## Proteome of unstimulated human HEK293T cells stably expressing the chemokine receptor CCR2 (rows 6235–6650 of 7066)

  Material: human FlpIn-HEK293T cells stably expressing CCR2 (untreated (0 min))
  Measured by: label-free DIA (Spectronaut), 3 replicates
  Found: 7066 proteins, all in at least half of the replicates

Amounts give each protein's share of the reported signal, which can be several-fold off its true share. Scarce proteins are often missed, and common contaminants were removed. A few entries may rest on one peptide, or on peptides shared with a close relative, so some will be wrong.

Gene	Accession	Share (ppm)	Found in
PANK1	Q8TE04	2.3	2/3
PSEN1	P49768	2.3	3/3
ARID4B	Q4LE39	2.3	3/3
ULBP3	Q9BZM4	2.3	3/3
UGT8	Q16880	2.2	3/3
ATM	Q13315	2.2	3/3
CDYL	Q9Y232	2.2	3/3
MFSD5	Q6N075	2.2	3/3
SLC37A3	Q8NCC5	2.2	3/3
ATF3	P18847	2.2	3/3
NUS1	Q96E22	2.2	3/3
FAM204A	Q9H8W3	2.2	3/3
RFLNB	Q8N5W9	2.2	3/3
HCFC2	Q9Y5Z7	2.2	3/3
FBXL19	Q6PCT2	2.2	2/3
DCAF5	Q96JK2	2.2	3/3
RFWD3	Q6PCD5	2.2	2/3
STOM	P27105	2.2	3/3
USP46	P62068	2.2	3/3
UBN1	Q9NPG3	2.2	3/3
ANGEL2	Q5VTE6	2.2	3/3
PTPN14	Q15678	2.2	3/3
TBP	P20226	2.2	3/3
MRFAP1L2	B2RBV5	2.2	3/3
TGIF2	Q9GZN2	2.2	2/3
PARP14	Q460N5	2.2	3/3
RAB27A	P51159	2.2	3/3
HOXD11	P31277	2.2	3/3
AKAP10	O43572	2.2	3/3
DNAJC6	O75061	2.2	3/3
KEAP1	Q14145	2.2	3/3
BUD13	Q9BRD0	2.2	2/3
DUSP11	O75319	2.2	3/3
PTPN6	P29350	2.2	3/3
INPP5A	Q14642	2.2	3/3
PRR36	Q9H6K5	2.2	3/3
GMPR2	Q9P2T1	2.2	3/3
ABL1	P00519	2.2	3/3
XYLB	O75191	2.2	2/3
B4GALT3	O60512	2.2	3/3
SETD2	Q9BYW2	2.2	3/3
MET	P08581	2.1	3/3
ATG101	Q9BSB4	2.1	3/3
TRAPPC2/TRAPPC2B	P0DI81	2.1	3/3
MTERF4	Q7Z6M4	2.1	3/3
STXBP5	Q5T5C0	2.1	3/3
FUT11	Q495W5	2.1	3/3
PMS2	P54278	2.1	3/3
CCDC28A	Q8IWP9	2.1	3/3
P4HTM	Q9NXG6	2.1	3/3
NEDD4	P46934	2.1	3/3
TMT1B	Q6UX53	2.1	3/3
KCTD18	Q6PI47	2.1	3/3
MKRN1	Q9UHC7	2.1	3/3
APC	P25054	2.1	3/3
CCDC106	Q9BWC9	2.1	3/3
MSRB3	Q8IXL7	2.1	3/3
CHMP2B	Q9UQN3	2.1	3/3
SLC35F2	Q8IXU6	2.1	3/3
NR2C2	P49116	2.1	3/3
JPH1	Q9HDC5	2.1	3/3
TMEM184C	Q9NVA4	2.1	2/3
BACH1	O14867	2.1	3/3
TOPORS	Q9NS56	2.1	2/3
CNOT8	Q9UFF9	2.1	3/3
METTL5	Q9NRN9	2.1	3/3
RWDD2B	P57060	2.1	3/3
ATP13A3	Q9H7F0	2.1	3/3
DAB2	P98082	2.1	3/3
ZNF503	Q96F45	2.1	3/3
ASXL2	Q76L83	2.1	3/3
FMN2	Q9NZ56	2.1	3/3
SH3BP4	Q9P0V3	2.1	3/3
POU3F2	P20265	2.1	3/3
MAF1	Q9H063	2.1	2/3
FBXO45	P0C2W1	2.1	3/3
ZNF800	Q2TB10	2.1	3/3
HYI	Q5T013	2	2/3
CCDC186	Q7Z3E2	2	3/3
ZBTB2	Q8N680	2	3/3
DGAT1	O75907	2	3/3
TSC22D3	Q99576	2	3/3
TGS1	Q96RS0	2	3/3
AMMECR1	Q9Y4X0	2	3/3
CROT	Q9UKG9	2	3/3
ANKS3	Q6ZW76	2	3/3
COL4A2	P08572	2	3/3
NHLRC3	Q5JS37	2	3/3
CPAP	Q9HC77	2	3/3
FAM32A	Q9Y421	2	2/3
FBXW9	Q5XUX1	2	3/3
CCDC92	Q53HC0	2	3/3
ARVCF	O00192	2	3/3
ALKBH3	Q96Q83	2	3/3
PTAR1	Q7Z6K3	2	3/3
ALG11	Q2TAA5	2	3/3
MYSM1	Q5VVJ2	2	3/3
PLEKHM2	Q8IWE5	2	3/3
ABL2	P42684	2	3/3
TBC1D22B	Q9NU19	2	3/3
SUPT3H	O75486	2	3/3
DYNC1I1	O14576	2	2/3
CYP2S1	Q96SQ9	2	3/3
RNF7	Q9UBF6	2	3/3
STX2	P32856	1.9	3/3
APOL2	Q9BQE5	1.9	3/3
PRR11	Q96HE9	1.9	3/3
ATP11A	P98196	1.9	3/3
MTUS1	Q9ULD2	1.9	2/3
LRFN1	Q9P244	1.9	3/3
PLSCR1	O15162	1.9	3/3
RGPD8/RGPD5	O14715	1.9	2/3
GAS2L3	Q86XJ1	1.9	2/3
UBALD1	Q8TB05	1.9	2/3
RBL1	P28749	1.9	3/3
FKRP	Q9H9S5	1.9	3/3
LBH	Q53QV2	1.9	3/3
SOX9	P48436	1.9	3/3
SLC35F6	Q8N357	1.9	3/3
PITX1/PITX2	P78337	1.9	3/3
HABP4	Q5JVS0	1.9	3/3
ZDHHC18	Q9NUE0	1.9	3/3
LRRC20	Q8TCA0	1.9	3/3
ZCCHC2	Q9C0B9	1.9	3/3
IFITM1/IFITM3/IFITM2	P13164	1.9	3/3
PTP4A1	Q93096	1.9	3/3
FOXJ3	Q9UPW0	1.9	3/3
TDRD1	Q9BXT4	1.9	3/3
FAR2	Q96K12	1.9	3/3
TFAP2A/TFAP2E/TFAP2B	P05549	1.9	3/3
KLHDC10	Q6PID8	1.9	3/3
NR2F1	P10589	1.9	3/3
IGFBP2	P18065	1.9	3/3
GPRIN1	Q7Z2K8	1.9	3/3
WDR47	O94967	1.8	3/3
LARP6	Q9BRS8	1.8	3/3
PACC1	Q9H813	1.8	3/3
PECR	Q9BY49	1.8	2/3
CHN1	P15882	1.8	2/3
SEPTIN10	Q9P0V9	1.8	3/3
FBXO4	Q9UKT5	1.8	2/3
CSNK1G2	P78368	1.8	2/3
NAV1	Q8NEY1	1.8	3/3
TFAP2D	Q7Z6R9	1.8	2/3
LRIF1	Q5T3J3	1.8	3/3
IFT140	Q96RY7	1.8	2/3
NR2F6	P10588	1.8	3/3
FAM3A	P98173	1.8	3/3
NKX2-5	P52952	1.8	3/3
FGF2	P09038	1.8	3/3
FNDC3B	Q53EP0	1.8	3/3
SFT2D1	Q8WV19	1.8	3/3
ZNF277	Q9NRM2	1.8	3/3
INPP5K	Q9BT40	1.8	3/3
LIN54	Q6MZP7	1.8	3/3
ANKRD11	Q6UB99	1.8	3/3
NAB1	Q13506	1.8	3/3
RBM41	Q96IZ5	1.8	3/3
C14orf119	Q9NWQ9	1.8	3/3
POT1	Q9NUX5	1.8	3/3
ROGDI	Q9GZN7	1.8	3/3
FAM83B	Q5T0W9	1.8	3/3
MTFR2	Q6P444	1.8	3/3
SESTD1	Q86VW0	1.8	3/3
LYSMD1	Q96S90	1.8	3/3
AMACR	Q9UHK6	1.8	3/3
PHLPP1	O60346	1.8	3/3
MAP3K6	O95382	1.8	3/3
PRKAB2	O43741	1.8	3/3
OIP5	O43482	1.8	3/3
CEP63	Q96MT8	1.7	3/3
ATP7B	P35670	1.7	3/3
AGFG2	O95081	1.7	2/3
UBE2L6	O14933	1.7	3/3
YPEL5	P62699	1.7	3/3
ANKRD10	Q9NXR5	1.7	2/3
ANOS1	P23352	1.7	2/3
CGREF1	Q99674	1.7	3/3
PKIG	Q9Y2B9	1.7	3/3
CCDC88C	Q9P219	1.7	2/3
RFXAP	O00287	1.7	3/3
EPG5	Q9HCE0	1.7	2/3
RB1CC1	Q8TDY2	1.7	3/3
FBLIM1	Q8WUP2	1.7	3/3
SPATA33	Q96N06	1.7	3/3
ABITRAM	Q9NX38	1.7	3/3
SLC18B1	Q6NT16	1.7	3/3
ASAP2	O43150	1.7	3/3
PPP3CB	P16298	1.7	2/3
NOCT	Q9UK39	1.7	3/3
SAP130	Q9H0E3	1.7	3/3
RETREG2	Q8NC44	1.7	3/3
RMI1	Q9H9A7	1.7	3/3
UBE3D	Q7Z6J8	1.7	3/3
FGFR1OP2	Q9NVK5	1.7	3/3
FGD6	Q6ZV73	1.7	3/3
ULK1	O75385	1.7	3/3
GGT7	Q9UJ14	1.7	3/3
ZDHHC17	Q8IUH5	1.7	2/3
EVI5	O60447	1.7	3/3
MSANTD4	Q8NCY6	1.7	2/3
DNAJC12	Q9UKB3	1.7	3/3
POMT1	Q9Y6A1	1.7	3/3
HEATR5A	Q86XA9	1.7	3/3
NXT2/NXT1	Q9NPJ8	1.7	3/3
RC3H1	Q5TC82	1.7	3/3
MEX3C	Q5U5Q3	1.7	3/3
CKMT2	P17540	1.7	3/3
TMEM68	Q96MH6	1.7	2/3
MCOLN3	Q8TDD5	1.7	3/3
TAF1D	Q9H5J8	1.7	2/3
PERP	Q96FX8	1.7	2/3
CNRIP1	Q96F85	1.7	3/3
ADAM15	Q13444	1.7	3/3
ARHGAP12	Q8IWW6	1.7	3/3
PLD1	Q13393	1.6	3/3
XPA	P23025	1.6	3/3
TRNAU1AP	Q9NX07	1.6	2/3
MID1IP1	Q9NPA3	1.6	3/3
MT-ND4	P03905	1.6	3/3
TUBAL3	A6NHL2	1.6	3/3
RELL1	Q8IUW5	1.6	3/3
FBXO5	Q9UKT4	1.6	3/3
ICOSLG	O75144	1.6	3/3
KLHL7	Q8IXQ5	1.6	3/3
CDCA7	Q9BWT1	1.6	2/3
ZNF507	Q8TCN5	1.6	2/3
MLXIP	Q9HAP2	1.6	3/3
ATP5IF1	Q9UII2	1.6	3/3
RAB3D	O95716	1.6	3/3
SMCR8	Q8TEV9	1.6	3/3
MTRF1L	Q9UGC7	1.6	3/3
BRWD1	Q9NSI6	1.6	3/3
ALG12	Q9BV10	1.6	2/3
WDR19	Q8NEZ3	1.6	3/3
MAML1	Q92585	1.6	3/3
KLHDC3	Q9BQ90	1.6	2/3
GSDME	O60443	1.6	3/3
BCL2L1	Q07817	1.6	3/3
TMEM223	A0PJW6	1.6	3/3
SLX4	Q8IY92	1.6	2/3
PPP1R3D	O95685	1.6	3/3
SEC14L1	Q92503	1.6	3/3
MCM9	Q9NXL9	1.6	2/3
SIX1	Q15475	1.6	2/3
LAMB2	P55268	1.6	3/3
PLA2G4A	P47712	1.6	3/3
STARD3	Q14849	1.6	3/3
ZBTB7A	O95365	1.6	3/3
GTF2A2	P52657	1.6	2/3
METTL21A	Q8WXB1	1.6	3/3
DGLUCY	Q7Z3D6	1.6	3/3
EVL	Q9UI08	1.6	2/3
MTFR1	Q15390	1.6	3/3
SNX13	Q9Y5W8	1.6	2/3
OSCP1	Q8WVF1	1.6	2/3
RBMXL1	Q96E39	1.6	3/3
TMEM163	Q8TC26	1.6	3/3
TRAPPC6A	O75865	1.6	3/3
RETREG1	Q9H6L5	1.6	2/3
ZNF48	Q96MX3	1.6	3/3
SUV39H1	O43463	1.6	3/3
ENDOV	Q8N8Q3	1.6	3/3
TACC2	O95359	1.6	3/3
BBS4	Q96RK4	1.6	3/3
CCHCR1	Q8TD31	1.6	3/3
TVP23C	Q96ET8	1.6	3/3
DPF1	Q92782	1.6	3/3
TPGS1	Q6ZTW0	1.6	3/3
FEZ2	Q9UHY8	1.6	3/3
FAM221A	A4D161	1.5	2/3
RASA2	Q15283	1.5	2/3
TMEM126B	Q8IUX1	1.5	3/3
CERS5	Q8N5B7	1.5	3/3
MAPDA	Q6DHV7	1.5	2/3
FAM117B	Q6P1L5	1.5	3/3
STAT2	P52630	1.5	3/3
UST	Q9Y2C2	1.5	3/3
ETV3	P41162	1.5	3/3
NEO1	Q92859	1.5	3/3
FOXP4	Q8IVH2	1.5	3/3
SYVN1	Q86TM6	1.5	2/3
MAN2C1	Q9NTJ4	1.5	3/3
USF2	Q15853	1.5	3/3
APOBEC3F	Q8IUX4	1.5	3/3
DCAF6	Q58WW2	1.5	2/3
CHD6	Q8TD26	1.5	3/3
MRNIP	Q6NTE8	1.5	2/3
KLF12	Q9Y4X4	1.5	3/3
TAF2	Q6P1X5	1.5	2/3
ZNF460	Q14592	1.5	3/3
TTF1	Q15361	1.5	3/3
TNRC6A	Q8NDV7	1.5	3/3
ZNF8	P17098	1.5	3/3
SETMAR	Q53H47	1.5	3/3
LPIN3	Q9BQK8	1.5	3/3
PLCB4	Q15147	1.5	3/3
CRELD1	Q96HD1	1.5	3/3
RNF115	Q9Y4L5	1.5	3/3
ARHGAP10	A1A4S6	1.5	2/3
DDHD1	Q8NEL9	1.5	3/3
GORAB	Q5T7V8	1.5	3/3
KAT6A	Q92794	1.5	3/3
GJA1	P17302	1.5	3/3
WEE1	P30291	1.5	3/3
TMEM131	Q92545	1.5	3/3
FDX2	Q6P4F2	1.5	2/3
CYP20A1	Q6UW02	1.5	3/3
MLLT3	P42568	1.5	2/3
PLEKHG2	Q9H7P9	1.4	3/3
FPGT	O14772	1.4	3/3
ITGA8	P53708	1.4	3/3
ZNF358	Q9NW07	1.4	3/3
DAGLB	Q8NCG7	1.4	3/3
GPC6	Q9Y625	1.4	3/3
GPBP1L1	Q9HC44	1.4	3/3
ZFYVE21	Q9BQ24	1.4	3/3
ZNF236	Q9UL36	1.4	3/3
TRAPPC6B	Q86SZ2	1.4	3/3
SAMTOR	Q1RMZ1	1.4	3/3
SLC41A3	Q96GZ6	1.4	3/3
CD58	P19256	1.4	3/3
TRAF7	Q6Q0C0	1.4	3/3
TROAP	Q12815	1.4	3/3
FEM1B	Q9UK73	1.4	3/3
ROR2	Q01974	1.4	3/3
NEURL4	Q96JN8	1.4	3/3
GEN1	Q17RS7	1.4	3/3
GFOD2	Q3B7J2	1.4	3/3
ITPR1	Q14643	1.4	2/3
WDFY3	Q8IZQ1	1.4	3/3
NSMAF	Q92636	1.4	3/3
BAD	Q92934	1.4	3/3
RUSF1	Q96GQ5	1.4	3/3
PTS	Q03393	1.4	2/3
ASAP1	Q9ULH1	1.4	3/3
CDK5RAP2	Q96SN8	1.4	3/3
ITPKC	Q96DU7	1.4	3/3
SLC27A3	Q5K4L6	1.4	2/3
SLC46A1	Q96NT5	1.4	3/3
TEFM	Q96QE5	1.4	3/3
SYT11	Q9BT88	1.4	3/3
SDHAF1	A6NFY7	1.4	2/3
TNRC18	O15417	1.4	3/3
RAB39B	Q96DA2	1.4	3/3
CABLES1	Q8TDN4	1.4	3/3
CECR2	Q9BXF3	1.3	3/3
RAD54B	Q9Y620	1.3	3/3
RPP14	O95059	1.3	3/3
ZNF536	O15090	1.3	3/3
JTB	O76095	1.3	3/3
KANSL1	Q7Z3B3	1.3	3/3
CCDC71L	Q8N9Z2	1.3	3/3
CSGALNACT2	Q8N6G5	1.3	3/3
KDM6A	O15550	1.3	3/3
RERE	Q9P2R6	1.3	2/3
GLMP	Q8WWB7	1.3	3/3
CHPF	Q8IZ52	1.3	3/3
EIF2AK1	Q9BQI3	1.3	3/3
IFNAR2	P48551	1.3	2/3
KIF18A	Q8NI77	1.3	3/3
CAPN15	O75808	1.3	3/3
DNAJB2	P25686	1.3	2/3
GTPBP6	O43824	1.3	3/3
IFT172	Q9UG01	1.3	3/3
STAG1	Q8WVM7	1.3	3/3
MIIP	Q5JXC2	1.3	3/3
E2F3	O00716	1.3	3/3
ORMDL3	Q8N138	1.3	3/3
KCNAB2	Q13303	1.3	3/3
UNC93B1	Q9H1C4	1.3	3/3
HABP2	Q14520	1.3	2/3
RAB38	P57729	1.3	3/3
FAM234B	A2RU67	1.3	3/3
DVL3	Q92997	1.3	3/3
TRAF3IP1	Q8TDR0	1.2	3/3
PEX16	Q9Y5Y5	1.2	3/3
GPATCH2	Q9NW75	1.2	3/3
BCDIN3D	Q7Z5W3	1.2	2/3
KCNK1	O00180	1.2	3/3
COA1	Q9GZY4	1.2	3/3
ANAPC10	Q9UM13	1.2	3/3
KCTD2	Q14681	1.2	3/3
TMEM11	P17152	1.2	2/3
FAM168A	Q92567	1.2	2/3
CRIP2	P52943	1.2	3/3
AGPAT4	Q9NRZ5	1.2	2/3
ZNF221	Q9UK13	1.2	2/3
FLYWCH1	Q4VC44	1.2	2/3
ZNF516	Q92618	1.2	3/3
PAIP2B	Q9ULR5	1.2	2/3
LRRC42	Q9Y546	1.2	2/3
NFKBIL1	Q9UBC1	1.2	3/3
TP53I11	O14683	1.2	3/3
PLXNA3	P51805	1.2	3/3
MBOAT2	Q6ZWT7	1.2	2/3
GALNT1	Q10472	1.2	3/3
SLC25A14/SLC25A30	O95258	1.2	2/3
ZNF691	Q5VV52	1.2	2/3
NDFIP2	Q9NV92	1.2	3/3
TMBIM1	Q969X1	1.2	2/3
TRPS1	Q9UHF7	1.2	3/3
RALGPS2	Q86X27	1.2	3/3
MAN2A2	P49641	1.2	3/3
MOXD1	Q6UVY6	1.2	3/3
FREM2	Q5SZK8	1.2	3/3
PANK3	Q9H999	1.2	3/3
MFSD8	Q8NHS3	1.2	3/3
SLC25A52/SLC25A51	Q3SY17	1.2	3/3
PUSL1	Q8N0Z8	1.2	3/3
C9orf72	Q96LT7	1.1	3/3
RNASEH1	O60930	1.1	2/3
SULT1A3/SULT1A4	P0DMM9	1.1	2/3
NCOR2	Q9Y618	1.1	2/3
EFNA5	P52803	1.1	2/3
FCGRT	P55899	1.1	3/3